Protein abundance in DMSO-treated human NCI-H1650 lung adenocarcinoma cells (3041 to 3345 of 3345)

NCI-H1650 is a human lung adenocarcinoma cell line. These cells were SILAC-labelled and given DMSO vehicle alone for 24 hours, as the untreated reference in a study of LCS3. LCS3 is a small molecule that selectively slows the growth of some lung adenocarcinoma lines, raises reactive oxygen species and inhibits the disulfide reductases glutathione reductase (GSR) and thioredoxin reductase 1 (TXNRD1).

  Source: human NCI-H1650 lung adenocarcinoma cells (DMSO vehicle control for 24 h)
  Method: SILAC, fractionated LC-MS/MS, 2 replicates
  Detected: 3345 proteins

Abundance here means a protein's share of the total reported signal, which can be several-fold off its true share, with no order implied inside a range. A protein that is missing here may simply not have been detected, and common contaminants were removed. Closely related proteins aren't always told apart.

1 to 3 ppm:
  ABHD11 – sn-1-specific diacylglycerol lipase ABHD11 [Q8NFV4]
  ABI2 – Abl interactor 2 [Q9NYB9]
  ACSF2 – Medium-chain acyl-CoA ligase ACSF2, mitochondrial [Q96CM8]
  ACSL4 – Long-chain-fatty-acid--CoA ligase 4 [O60488]
  ADAM9 – Disintegrin and metalloproteinase domain-containing protein 9 [Q13443]
  ADISSP – Adipose-secreted signaling protein [Q9GZN8]
  AGK – Acylglycerol kinase, mitochondrial [Q53H12]
  AGO1 – Protein argonaute-1 [Q9UL18]
  AHCTF1 – Protein ELYS [Q8WYP5]
  AKAP8L – A-kinase anchor protein 8-like [Q9ULX6]
  ALAS1 – 5-aminolevulinate synthase, non-specific, mitochondrial [P13196]
  ALDH1A3 – Retinaldehyde dehydrogenase 3 [P47895]
  ANKRD28 – Serine/threonine-protein phosphatase 6 regulatory ankyrin repeat subunit A [O15084]
  ANKRD52 – Serine/threonine-protein phosphatase 6 regulatory ankyrin repeat subunit C [Q8NB46]
  APEH – Acylamino-acid-releasing enzyme [P13798]
  APOL2 – Apolipoprotein L2 [Q9BQE5]
  ARIH2 – E3 ubiquitin-protein ligase ARIH2 [O95376]
  ARL2 – ADP-ribosylation factor-like protein 2 [P36404]
  ATP6V1F – V-type proton ATPase subunit F [Q16864]
  AVL9 – Late secretory pathway protein AVL9 homolog [Q8NBF6]
  BAG5 – BAG family molecular chaperone regulator 5 [Q9UL15]
  BCKDHB – 2-oxoisovalerate dehydrogenase subunit beta, mitochondrial [P21953]
  BCL2L13 – Bcl-2-like protein 13 [Q9BXK5]
  BRD8 – Bromodomain-containing protein 8 [Q9H0E9]
  CASP2 – Caspase-2 [P42575]
  CAVIN3 – Caveolae-associated protein 3 [Q969G5]
  CCDC25 – Coiled-coil domain-containing protein 25 [Q86WR0]
  CCDC6 – Coiled-coil domain-containing protein 6 [Q16204]
  CCDC88A – Girdin [Q3V6T2]
  CCNB1 – G2/mitotic-specific cyclin-B1 [P14635]
  CCNT1 – Cyclin-T1 [O60563]
  CD2AP – CD2-associated protein [Q9Y5K6]
  CDC16 – Cell division cycle protein 16 homolog [Q13042]
  CDC23 – Cell division cycle protein 23 homolog [Q9UJX2]
  CDC40 – Pre-mRNA-processing factor 17 [O60508]
  CDS2 – Phosphatidate cytidylyltransferase 2 [O95674]
  CENPE – Centromere-associated protein E [Q02224]
  CENPF – Centromere protein F [P49454]
  CHUK – Inhibitor of nuclear factor kappa-B kinase subunit alpha [O15111]
  CLASRP – CLK4-associating serine/arginine rich protein [Q8N2M8]
  CLCN7 – H(+)/Cl(-) exchange transporter 7 [P51798]
  CLIP2 – CAP-Gly domain-containing linker protein 2 [Q9UDT6]
  CMC1 – COX assembly mitochondrial protein homolog [Q7Z7K0]
  CNTNAP1 – Contactin-associated protein 1 [P78357]
  COASY – Bifunctional coenzyme A synthase [Q13057]
  COLEC12 – Collectin-12 [Q5KU26]
  CSNK1E – Casein kinase I isoform epsilon [P49674]
  CST4/CST1/CST2 – Cystatin-S [P01036]
  CTDP1 – RNA polymerase II subunit A C-terminal domain phosphatase [Q9Y5B0]
  CTSC – Dipeptidyl peptidase 1 [P53634]
  CUL4A – Cullin-4A [Q13619]
  DCTN6 – Dynactin subunit 6 [O00399]
  DDX52 – Probable ATP-dependent RNA helicase DDX52 [Q9Y2R4]
  DHX16 – Pre-mRNA-splicing factor ATP-dependent RNA helicase DHX16 [O60231]
  DHX33 – ATP-dependent RNA helicase DHX33 [Q9H6R0]
  DNMBP – Dynamin-binding protein [Q6XZF7]
  ECD – Protein ecdysoneless homolog [O95905]
  EHBP1 – EH domain-binding protein 1 [Q8NDI1]
  EPN2 – Epsin-2 [O95208]
  ERBIN – Erbin [Q96RT1]
  ETHE1 – Persulfide dioxygenase ETHE1, mitochondrial [O95571]
  FAM91A1 – Protein FAM91A1 [Q658Y4]
  FAM98A – Protein FAM98A [Q8NCA5]
  FBXW11/BTRC – F-box/WD repeat-containing protein 11 [Q9UKB1]
  FLAD1 – FAD synthase [Q8NFF5]
  FN3KRP – Ketosamine-3-kinase [Q9HA64]
  FNBP1 – Formin-binding protein 1 [Q96RU3]
  FNBP1L – Formin-binding protein 1-like [Q5T0N5]
  FOCAD – Focadhesin [Q5VW36]
  FTH1 – Ferritin heavy chain [P02794]
  FTO – Alpha-ketoglutarate-dependent dioxygenase FTO [Q9C0B1]
  FZD7/FZD2 – Frizzled-7 [O75084]
  GAA – Lysosomal alpha-glucosidase [P10253]
  GCFC2 – Intron Large complex component GCFC2 [P16383]
  GDF15 – Growth/differentiation factor 15 [Q99988]
  GGA1 – ADP-ribosylation factor-binding protein GGA1 [Q9UJY5]
  GGA2 – ADP-ribosylation factor-binding protein GGA2 [Q9UJY4]
  GLA – Alpha-galactosidase A [P06280]
  GMPR2 – GMP reductase 2 [Q9P2T1]
  GOLGB1 – Golgin subfamily B member 1 [Q14789]
  GTF3C5 – General transcription factor 3C polypeptide 5 [Q9Y5Q8]
  GTSE1 – G2 and S phase-expressed protein 1 [Q9NYZ3]
  HBS1L – HBS1-like protein [Q9Y450]
  HEATR3 – HEAT repeat-containing protein 3 [Q7Z4Q2]
  HECTD3 – E3 ubiquitin-protein ligase HECTD3 [Q5T447]
  HELLS – Lymphoid-specific helicase [Q9NRZ9]
  HIF1AN – Hypoxia-inducible factor 1-alpha inhibitor [Q9NWT6]
  HLTF – Helicase-like transcription factor [Q14527]
  HMGCL – Hydroxymethylglutaryl-CoA lyase, mitochondrial [P35914]
  HUS1 – Checkpoint protein HUS1 [O60921]
  HYCC1 – Hyccin [Q9BYI3]
  IFT27 – Intraflagellar transport protein 27 homolog [Q9BW83]
  IMPDH1 – Inosine-5'-monophosphate dehydrogenase 1 [P20839]
  INTS13 – Integrator complex subunit 13 [Q9NVM9]
  INTS4 – Integrator complex subunit 4 [Q96HW7]
  INTS9 – Integrator complex subunit 9 [Q9NV88]
  IPO13 – Importin-13 [O94829]
  IQGAP3 – Ras GTPase-activating-like protein IQGAP3 [Q86VI3]
  IRF2BP1 – Interferon regulatory factor 2-binding protein 1 [Q8IU81]
  ITGA6 – Integrin alpha-6 [P23229]
  ITGB5 – Integrin beta-5 [P18084]
  KIF1A/KIF1B – Kinesin-like protein KIF1A [Q12756]
  KNOP1 – Lysine-rich nucleolar protein 1 [Q1ED39]
  LACTB – Serine beta-lactamase-like protein LACTB, mitochondrial [P83111]
  LAD1 – Ladinin-1 [O00515]
  LAMTOR5 – Ragulator complex protein LAMTOR5 [O43504]
  LARP4B – La-related protein 4B [Q92615]
  LAS1L – Ribosomal biogenesis protein LAS1L [Q9Y4W2]
  LIG3 – DNA ligase 3 [P49916]
  LONP2 – Lon protease homolog 2, peroxisomal [Q86WA8]
  LRCH3 – DISP complex protein LRCH3 [Q96II8]
  MACROD1 – ADP-ribose glycohydrolase MACROD1 [Q9BQ69]
  MAP3K7 – Mitogen-activated protein kinase kinase kinase 7 [O43318]
  MCCC1 – Methylcrotonoyl-CoA carboxylase subunit alpha, mitochondrial [Q96RQ3]
  MDN1 – Midasin [Q9NU22]
  MED1 – Mediator of RNA polymerase II transcription subunit 1 [Q15648]
  MED19 – Mediator of RNA polymerase II transcription subunit 19 [A0JLT2]
  METTL1 – tRNA (guanine-N(7)-)-methyltransferase [Q9UBP6]
  MOCS3 – Adenylyltransferase and sulfurtransferase MOCS3 [O95396]
  MORF4L2 – Mortality factor 4-like protein 2 [Q15014]
  MPG – DNA-3-methyladenine glycosylase [P29372]
  MRPL1 – Large ribosomal subunit protein uL1m [Q9BYD6]
  MRPL17 – Large ribosomal subunit protein bL17m [Q9NRX2]
  MRPL43 – Large ribosomal subunit protein mL43 [Q8N983]
  MRPS23 – Small ribosomal subunit protein mS23 [Q9Y3D9]
  MRPS27 – Small ribosomal subunit protein mS27 [Q92552]
  MRPS35 – Small ribosomal subunit protein mS35 [P82673]
  MRPS5 – Small ribosomal subunit protein uS5m [P82675]
  MTA3 – Metastasis-associated protein MTA3 [Q9BTC8]
  MTG1 – Mitochondrial ribosome-associated GTPase 1 [Q9BT17]
  MYO9B – Unconventional myosin-IXb [Q13459]
  NAA20 – N-alpha-acetyltransferase 20 [P61599]
  NABP2 – SOSS complex subunit B1 [Q9BQ15]
  NAF1 – H/ACA ribonucleoprotein complex non-core subunit NAF1 [Q96HR8]
  NAV1 – Neuron navigator 1 [Q8NEY1]
  NDC80 – Kinetochore protein NDC80 homolog [O14777]
  NDUFS2 – NADH dehydrogenase [ubiquinone] iron-sulfur protein 2, mitochondrial [O75306]
  NDUFS7 – NADH dehydrogenase [ubiquinone] iron-sulfur protein 7, mitochondrial [O75251]
  NELFA – Negative elongation factor A [Q9H3P2]
  NF1 – Neurofibromin [P21359]
  NFIB – Nuclear factor 1 B-type [O00712]
  NFKB1 – Nuclear factor NF-kappa-B p105 subunit [P19838]
  NHLRC2 – NHL repeat-containing protein 2 [Q8NBF2]
  NMNAT1 – Nicotinamide/nicotinic acid mononucleotide adenylyltransferase 1 [Q9HAN9]
  NOP14 – Nucleolar protein 14 [P78316]
  NR2F1/NR2F2 – COUP transcription factor 1 [P10589]
  NUB1 – NEDD8 ultimate buster 1 [Q9Y5A7]
  NUMBL – Numb-like protein [Q9Y6R0]
  NUP153 – Nuclear pore complex protein Nup153 [P49790]
  OSBPL11/OSBPL10 – Oxysterol-binding protein-related protein 11 [Q9BXB4]
  OSBPL1A – Oxysterol-binding protein-related protein 1 [Q9BXW6]
  OTUD6B – Deubiquitinase OTUD6B [Q8N6M0]
  PALS1 – Protein PALS1 [Q8N3R9]
  PEX11B – Peroxisomal membrane protein 11B [O96011]
  PI4K2A – Phosphatidylinositol 4-kinase type 2-alpha [Q9BTU6]
  PIK3R4 – Phosphoinositide 3-kinase regulatory subunit 4 [Q99570]
  PIP5K1A – Phosphatidylinositol 4-phosphate 5-kinase type-1 alpha [Q99755]
  PLK1 – Serine/threonine-protein kinase PLK1 [P53350]
  PNPO – Pyridoxine-5'-phosphate oxidase [Q9NVS9]
  POGZ – Pogo transposable element with ZNF domain [Q7Z3K3]
  POLR3B – DNA-directed RNA polymerase III subunit RPC2 [Q9NW08]
  PPAN – Suppressor of SWI4 1 homolog [Q9NQ55]
  PRAME – Melanoma antigen preferentially expressed in tumors [P78395]
  PRCP – Lysosomal Pro-X carboxypeptidase [P42785]
  PSEN1/PSEN2 – Presenilin-1 [P49768]
  PSMB8 – Proteasome subunit beta type-8 [P28062]
  PTPRF/PTPRD – Receptor-type tyrosine-protein phosphatase F [P10586]
  RAB11FIP1/RAB11FIP2 – Rab11 family-interacting protein 1 [Q6WKZ4]
  RAB23 – Ras-related protein Rab-23 [Q9ULC3]
  RAB4B – Ras-related protein Rab-4B [P61018]
  RABL6 – Rab-like protein 6 [Q3YEC7]
  RANBP9 – Ran-binding protein 9 [Q96S59]
  RAPH1 – Ras-associated and pleckstrin homology domains-containing protein 1 [Q70E73]
  RB1 – Retinoblastoma-associated protein [P06400]
  RBM19 – Probable RNA-binding protein 19 [Q9Y4C8]
  RBM26 – RNA-binding protein 26 [Q5T8P6]
  RBM34 – RNA-binding protein 34 [P42696]
  RELL1 – RELT-like protein 1 [Q8IUW5]
  RHOT1 – Mitochondrial Rho GTPase 1 [Q8IXI2]
  RMND5A – E3 ubiquitin-protein transferase RMND5A [Q9H871]
  RUSF1 – RUS family member 1 [Q96GQ5]
  SAMD4A – Protein Smaug homolog 1 [Q9UPU9]
  SAMD4B – Protein Smaug homolog 2 [Q5PRF9]
  SAP130 – Histone deacetylase complex subunit SAP130 [Q9H0E3]
  SDF4 – 45 kDa calcium-binding protein [Q9BRK5]
  SELENOS – Selenoprotein S [Q9BQE4]
  SHC1 – SHC-transforming protein 1 [P29353]
  SIRT1 – NAD-dependent protein deacetylase sirtuin-1 [Q96EB6]
  SKIC2 – Superkiller complex protein 2 [Q15477]
  SKIC3 – Superkiller complex protein 3 [Q6PGP7]
  SMTN – Smoothelin [P53814]
  SNCA – Alpha-synuclein [P37840]
  SORBS3 – Vinexin [O60504]
  SPAG1 – Sperm-associated antigen 1 [Q07617]
  SRPK1 – SRSF protein kinase 1 [Q96SB4]
  STARD3NL – STARD3 N-terminal-like protein [O95772]
  STING1 – Stimulator of interferon genes protein [Q86WV6]
  STK10 – Serine/threonine-protein kinase 10 [O94804]
  STK25 – Serine/threonine-protein kinase 25 [O00506]
  STRN4 – Striatin-4 [Q9NRL3]
  STX16 – Syntaxin-16 [O14662]
  STX6 – Syntaxin-6 [O43752]
  SUPV3L1 – ATP-dependent RNA helicase SUPV3L1, mitochondrial [Q8IYB8]
  SURF1 – Surfeit locus protein 1 [Q15526]
  SVIL – Supervillin [O95425]
  TACC1 – Transforming acidic coiled-coil-containing protein 1 [O75410]
  TANC1 – Protein TANC1 [Q9C0D5]
  TERF2IP – Telomeric repeat-binding factor 2-interacting protein 1 [Q9NYB0]
  TEX264 – Testis-expressed protein 264 [Q9Y6I9]
  TFB2M – Dimethyladenosine transferase 2, mitochondrial [Q9H5Q4]
  THOC5 – THO complex subunit 5 [Q13769]
  THOC7 – THO complex subunit 7 [Q6I9Y2]
  TLE4/TLE3/TLE1 – Transducin-like enhancer protein 4 [Q04727]
  TLN2 – Talin-2 [Q9Y4G6]
  TMEM209 – Transmembrane protein 209 [Q96SK2]
  TMEM87A – Transmembrane protein 87A [Q8NBN3]
  TNRC6B – Trinucleotide repeat-containing gene 6B protein [Q9UPQ9]
  TOP3A – DNA topoisomerase 3-alpha [Q13472]
  TRAFD1 – TRAF-type zinc finger domain-containing protein 1 [O14545]
  TRAPPC4 – Trafficking protein particle complex subunit 4 [Q9Y296]
  TSSC4 – U5 small nuclear ribonucleoprotein TSSC4 [Q9Y5U2]
  TTC9C – Tetratricopeptide repeat protein 9C [Q8N5M4]
  UBE3C – Ubiquitin-protein ligase E3C [Q15386]
  USP16 – Ubiquitin carboxyl-terminal hydrolase 16 [Q9Y5T5]
  USP48 – Ubiquitin carboxyl-terminal hydrolase 48 [Q86UV5]
  UTP6 – U3 small nucleolar RNA-associated protein 6 homolog [Q9NYH9]
  VCPIP1 – Deubiquitinating protein VCPIP1 [Q96JH7]
  VMP1 – Vacuole membrane protein 1 [Q96GC9]
  VPS18 – Vacuolar protein sorting-associated protein 18 homolog [Q9P253]
  VPS36 – Vacuolar protein-sorting-associated protein 36 [Q86VN1]
  VPS39 – Vam6/Vps39-like protein [Q96JC1]
  VPS52 – Vacuolar protein sorting-associated protein 52 homolog [Q8N1B4]
  WAC – WW domain-containing adapter protein with coiled-coil [Q9BTA9]
  WASL – Actin nucleation-promoting factor WASL [O00401]
  WDR11 – WD repeat-containing protein 11 [Q9BZH6]
  WDR55 – WD repeat-containing protein 55 [Q9H6Y2]
  WIPF2 – WAS/WASL-interacting protein family member 2 [Q8TF74]
  WTAP – Pre-mRNA-splicing regulator WTAP [Q15007]
  ZFAND5 – AN1-type zinc finger protein 5 [O76080]
  ZFP36L1 – mRNA decay activator protein ZFP36L1 [Q07352]
  ZMIZ1 – Zinc finger MIZ domain-containing protein 1 [Q9ULJ6]
  ZNF622 – Cytoplasmic 60S subunit biogenesis factor ZNF622 [Q969S3]
  ZWILCH – Protein zwilch homolog [Q9H900]

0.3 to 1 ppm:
  ADAT2 – tRNA-specific adenosine deaminase 2 [Q7Z6V5]
  ALDH16A1 – Aldehyde dehydrogenase family 16 member A1 [Q8IZ83]
  ANKLE2 – Ankyrin repeat and LEM domain-containing protein 2 [Q86XL3]
  AP5Z1 – AP-5 complex subunit zeta-1 [O43299]
  ATG9A – Autophagy-related protein 9A [Q7Z3C6]
  BAZ1A – Bromodomain adjacent to zinc finger domain protein 1A [Q9NRL2]
  CBR3 – Carbonyl reductase [NADPH] 3 [O75828]
  CDH13 – Cadherin-13 [P55290]
  CFAP36 – Cilia- and flagella-associated protein 36 [Q96G28]
  CHTF18 – Chromosome transmission fidelity protein 18 homolog [Q8WVB6]
  DHX40 – Probable ATP-dependent RNA helicase DHX40 [Q8IX18]
  EIF4ENIF1 – Eukaryotic translation initiation factor 4E transporter [Q9NRA8]
  EMC4 – ER membrane protein complex subunit 4 [Q5J8M3]
  FANCD2 – Fanconi anemia group D2 protein [Q9BXW9]
  FANCI – Fanconi anemia group I protein [Q9NVI1]
  FTL – Ferritin light chain [P02792]
  GFM2 – Ribosome-releasing factor 2, mitochondrial [Q969S9]
  GPR107 – Protein GPR107 [Q5VW38]
  HEATR5B – HEAT repeat-containing protein 5B [Q9P2D3]
  INTS7 – Integrator complex subunit 7 [Q9NVH2]
  ITGB4 – Integrin beta-4 [P16144]
  KCTD12 – BTB/POZ domain-containing protein KCTD12 [Q96CX2]
  LAMA5 – Laminin subunit alpha-5 [O15230]
  LSS – Lanosterol synthase [P48449]
  MLLT11 – Protein AF1q [Q13015]
  MYO6 – Unconventional myosin-VI [Q9UM54]
  NFIX – Nuclear factor 1 X-type [Q14938]
  NP_079366.3 – ubiquitin carboxyl-terminal hydrolase 36
  NVL – Nuclear valosin-containing protein-like [O15381]
  OBSL1 – Obscurin-like protein 1 [O75147]
  PDPK1 – 3-phosphoinositide-dependent protein kinase 1 [O15530]
  PFKFB2 – 6-phosphofructo-2-kinase/fructose-2,6-bisphosphatase 2 [O60825]
  PHIP – PH-interacting protein [Q8WWQ0]
  PLIN2 – Perilipin-2 [Q99541]
  PROCR – Endothelial protein C receptor [Q9UNN8]
  RABGGTA – Geranylgeranyl transferase type-2 subunit alpha [Q92696]
  RANBP10 – Ran-binding protein 10 [Q6VN20]
  RBBP5 – Retinoblastoma-binding protein 5 [Q15291]
  RBM15 – RNA-binding protein 15 [Q96T37]
  RICTOR – Rapamycin-insensitive companion of mTOR [Q6R327]
  RIPOR1 – Rho family-interacting cell polarization regulator 1 [Q6ZS17]
  SDAD1 – Protein SDA1 homolog [Q9NVU7]
  SLC4A2 – Anion exchange protein 2 [P04920]
  SNX18 – Sorting nexin-18 [Q96RF0]
  SRXN1 – Sulfiredoxin-1 [Q9BYN0]
  SUFU – Suppressor of fused homolog [Q9UMX1]
  TBC1D2 – TBC1 domain family member 2A [Q9BYX2]
  TEP1 – Telomerase protein component 1 [Q99973]
  TRIM56 – E3 ubiquitin-protein ligase TRIM56 [Q9BRZ2]
  USP19 – Ubiquitin carboxyl-terminal hydrolase 19 [O94966]
  USP4 – Ubiquitin carboxyl-terminal hydrolase 4 [Q13107]
  VPS13C – Intermembrane lipid transfer protein VPS13C [Q709C8]
  VPS35L – VPS35 endosomal protein-sorting factor-like [Q7Z3J2]
  YTHDC2 – 3'-5' RNA helicase YTHDC2 [Q9H6S0]
  ZC2HC1A – Zinc finger C2HC domain-containing protein 1A [Q96GY0]
  ZNF146 – Zinc finger protein OZF [Q15072]
  ZNF148 – Zinc finger protein 148 [Q9UQR1]
  ZNF574 – Zinc finger protein 574 [Q6ZN55]

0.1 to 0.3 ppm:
  FOXP4/FOXP1 – Forkhead box protein P4 [Q8IVH2]
  NUSAP1 – Nucleolar and spindle-associated protein 1 [Q9BXS6]
  RILPL1 – RILP-like protein 1 [Q5EBL4]

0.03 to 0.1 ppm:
  CPEB4 – Cytoplasmic polyadenylation element-binding protein 4 [Q17RY0]